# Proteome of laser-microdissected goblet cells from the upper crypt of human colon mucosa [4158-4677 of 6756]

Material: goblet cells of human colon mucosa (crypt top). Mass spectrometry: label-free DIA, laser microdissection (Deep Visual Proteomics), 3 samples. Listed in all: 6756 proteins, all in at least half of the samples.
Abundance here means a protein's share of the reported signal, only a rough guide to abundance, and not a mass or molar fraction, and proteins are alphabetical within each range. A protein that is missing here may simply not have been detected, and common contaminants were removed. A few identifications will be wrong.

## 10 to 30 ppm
* A1BG
* AAK1
* AAR2
* ABCC1
* ABHD5
* ACE
* ACP3
* ACP5
* ACTR10
* ADAMDEC1
* AFAP1L2
* AHCTF1
* AKAP7
* AKAP8
* ALG11
* ALOX5
* ANKRD17
* ANKRD28
* ANKS1A
* ANTXR2
* APOL2
* ARHGAP25
* ARHGAP5
* ARHGEF37
* ARL2BP
* ARL3
* ARL5B
* ARMC8
* ARMCX3
* ARMH3
* ASH2L
* ATE1
* ATP1A2
* ATPAF2
* ATXN7L3B
* B3GALT5
* B3GNT8
* B4GALNT3
* BACC1
* BAG1
* BAG2
* BASP1
* BCAM
* BCCIP
* BCL2L14
* BGN
* BLOC1S1
* BLVRA
* BMP2K
* BOP1
* BUD23
* C12orf57
* C17orf75
* C6orf47
* C8orf33
* CAAP1
* CADPS
* CASD1
* CASP10
* CASP8
* CCDC150
* CCDC43
* CCDC88C
* CCNB1
* CD109
* CD209
* CD2BP2
* CD36
* CDK5RAP2
* CDKAL1
* CENPC
* CEP131
* CEP44
* CERS2
* CERT1
* CES1
* CETN2
* CFAP298
* CHD1L
* CHMP7
* CIAO2B
* CLASP1
* CLIC5
* CMA1
* CMTR1
* COPS7B
* COQ10B
* CP
* CPEB2
* CPM
* CPQ
* CPSF2
* CPSF3
* CRYBG3
* CSNK1G3
* CSPG4
* CSTF1
* CSTF2T
* CTDSP1
* CTR9
* CWC15
* CWH43
* CYBC1
* CYP2J2
* CYP4F2
* D2HGDH
* DAGLB
* DCP1A
* DCTN6
* DCUN1D5
* DDX24
* DDX41
* DDX47
* DEF6
* DENND1A
* DHTKD1
* DHX16
* DHX29
* DHX57
* DICER1
* DIP2A
* DIS3L2
* DNAAF10
* DNAJB12
* DNAJB14
* DNAJC1
* DNAJC17
* DOCK6
* DOHH
* DPYD
* DTX3L
* DYNLT1
* EBAG9
* EEF2K
* EFEMP2
* EFNB2
* EGLN1
* EHBP1
* EIF2D
* ELF1
* ELP2
* EMC3
* EMC6
* EML3
* ENPP4
* EPB41L5
* EPDR1
* EPHA1
* EPS8L1
* ERAL1
* ERC1
* EXD2
* EXOC6
* EXOC6B
* EXOSC3
* EXPH5
* F8A1
* FAM111B
* FAM98A
* FARP2
* FAT1
* FBN2
* FECH
* FHIP2A
* FIBP
* FIG4
* FMNL1
* FNTB
* FOXK1
* FPGT
* FRMD8
* FXN
* GCHFR
* GFOD1
* GGACT
* GID8
* GJB3
* GLA
* GNPNAT1
* GPALPP1
* GPN1
* GPRC5C
* GSK3A
* GTF2B
* GTF2E1
* GUK1
* GZMA
* H2AC25/H2AC6
* HAAO
* HAX1
* HDDC2
* HDDC3
* HDGFL2
* HEATR1
* HERC2
* HGH1
* HLA-DRB1
* HLCS
* HMGN4
* HSCB
* HSPB6
* HTATSF1
* IFT122
* IFT25
* IFT27
* IGHV3-49
* IGHV4-28
* IKBKG
* INPP1
* INPP5D
* ITFG1
* ITGA5
* ITGB5
* ITPR2
* ITSN1
* KCTD10
* KCTD14
* KDELR1
* KDF1
* KDM1A
* KDM3B
* KHNYN
* KIF11
* KIF21A
* KPNA2
* KPNA3
* LDHAL6B
* LEFTY1
* LEMD3
* LFNG
* LGALS9C
* LGALSL
* LIG1
* LMCD1
* LRWD1
* LSM12
* LSM14B
* LTBP1
* MALSU1
* MAN1A2
* MAN1B1
* MANBA
* MANSC1
* MAP2K4
* MAP3K7
* MAP7D1
* MCMBP
* MEPCE
* MET
* METTL15
* METTL17
* METTL26
* MFSD6
* MGME1
* MGMT
* MICOS13
* MICU2
* MINPP1
* MKRN2
* MLF2
* MLH1
* MMP1
* MMP15
* MOCS1
* MOGAT2
* MPHOSPH6
* MPP1
* MRPL55
* MST1R
* MTFP1
* MTHFD1L
* MTHFD2
* MTMR6
* MTPAP
* MYO1G
* MYSM1
* MZT2B
* NAA16
* NAA20
* NAA35
* NBN
* NCAM1
* NCF4
* NDE1
* NELFA
* NES
* NFKB2
* NGEF
* NHSL1
* NIPBL
* NLRX1
* NOL7
* NOP14
* NOS2
* NOSTRIN
* NOXO1
* NR2C2AP
* NR2F6
* NRM
* NT5DC3
* NUDCD2
* NUDT2
* NUFIP2
* NUP153
* NUP37
* OARD1
* OAS2
* OSBPL5
* OSBPL8
* OSBPL9
* OSGEP
* OTUD7B
* P2RX4
* PACS1
* PAG1
* PAK1IP1
* PARN
* PARP14
* PDP2
* PES1
* PEX11G
* PHKA2
* PI4KB
* PIGO
* PIK3R4
* PITPNM1
* PLA2G4A
* PLA2G4F
* PLCB4
* PLEKHA1
* PLEKHF2
* PLRG1
* PLTP
* PNKD
* POLDIP3
* POLR1E
* PPIG
* PPP1R12C
* PPP1R16A
* PPP1R18
* PPP1R9B
* PRADC1
* PRCP
* PRKCA
* PRKCI
* PRKG1
* PRMT3
* PRPF38A
* PRR15L
* PSME4
* PTGIS
* PTPN9
* PTPRM
* PVR
* PYCR2
* QKI
* QPCTL
* QTRT2
* RAB11FIP3
* RAB20
* RAB8B
* RABGAP1L
* RAC2
* RAP1GAP
* RAP2C
* RASAL1
* RASSF7
* RBBP9
* RBFOX2
* RBM15
* RBM27
* RBM34
* RBM42
* REL
* RFT1
* RIGI
* RIOK3
* RMC1
* RNASEH2A
* RNASEH2C
* RNMT
* RPF1
* RPL37A
* RPP30
* RPRD2
* RPS29
* RPS6KA4
* RSRC2
* RTF1
* RYR3
* SCAF8
* SCG2
* SCGN
* SCPEP1
* SEC22A
* SEPTIN6
* SERPINA12
* SERPINB7
* SHANK2
* SHARPIN
* SIRPA
* SLC17A5
* SLC25A15
* SLC26A6
* SLC37A4
* SLC39A5
* SLC39A7
* SLC7A1
* SLC9A2
* SLC9A3
* SLMAP
* SMARCA4
* SMARCE1
* SNW1
* SNX18
* SNX30
* SOS1
* SPECC1L
* SRCAP
* SRP19
* SSR3
* STARD5
* STAT5B
* STING1
* STK10
* STX10
* STX3
* SUN1
* TAMM41
* TANC2
* TAPT1
* TAX1BP1
* TBC1D10A
* TBC1D5
* TBCEL
* TBK1
* TBL3
* TBXAS1
* TCAF1
* TCEA3
* TDRD3
* TFB2M
* THUMPD3
* TIMM10
* TIMMDC1
* TM9SF1
* TMBIM6
* TMED3
* TMEM205
* TMEM51
* TMUB1
* TNFAIP2
* TNS3
* TOX4
* TPPP
* TRADD
* TRAFD1
* TRAPPC10
* TRAPPC12
* TRAPPC13
* TRAPPC6B
* TRIM14
* TRIM16
* TRIM3
* TRIM36
* TRIM46
* TRIM5
* TRMT11
* TRNT1
* TSC22D1
* TSR1
* TTC27
* TTC9C
* UAP1L1
* UBAP1
* UBAP2
* UBE2A
* UBE2E3
* UBE2G1
* UBE2R2
* UBIAD1
* UBLCP1
* UBQLN2
* UBR7
* UCK2
* UCKL1
* UPP1
* URI1
* USP40
* USP54
* UVRAG
* VCAN
* WASHC2A
* WDR26
* WDR37
* WDR45B
* WDR7
* WDR82
* WIPI1
* WIPI2
* XAB2
* XIAP
* XPC
* XPNPEP3
* XPOT
* XRCC1
* YAP1
* YIF1A
* YLPM1
* YTHDC2
* ZC3H14
* ZCCHC8
* ZDHHC20
* ZDHHC5
* ZFAND6
* ZFPL1
* ZMAT2
* ZNF148
* ZNF800
* ZPR1